# TG O-16:0_18:2_22:5

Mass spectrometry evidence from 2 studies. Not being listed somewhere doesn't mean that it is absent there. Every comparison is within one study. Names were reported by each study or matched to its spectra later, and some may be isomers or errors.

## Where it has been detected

  bone (Homo sapiens) — 1 study
  brown adipose tissue (Mus musculus) — 1 study

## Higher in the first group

  Fads2 knockout vs wild type [brown adipose tissue of 8-10 week old male C57BL/6J mice]: 1.7× (n=3)